# Bacteroides thetaiotaomicron rplP Large ribosomal subunit protein uL16

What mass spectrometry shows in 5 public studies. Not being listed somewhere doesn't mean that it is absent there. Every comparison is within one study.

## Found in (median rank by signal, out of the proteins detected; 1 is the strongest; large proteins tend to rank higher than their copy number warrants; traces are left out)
  cultured cells (Bacteroides thetaiotaomicron with Agathobacter rectalis) — no. 120 of 2000 (1 study)
  cultured cells — no. 130 of 1900 (4 studies, 88 to 420)

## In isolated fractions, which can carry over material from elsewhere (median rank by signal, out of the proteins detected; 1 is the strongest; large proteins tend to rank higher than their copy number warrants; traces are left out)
  cultured cells, membranes — no. 30 of 3200 (1 study)

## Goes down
  egg-white protein vs yeast protein as sole carbon source — Bacteroides thetaiotaomicron VPI-5482 cultures in minimal medium — 2x (n=4)
  rokA deletion in ppGpp0 background vs ppGpp0 alone — whole cells of Bacteroides thetaiotaomicron VPI-5482 — 1.6x (n=6)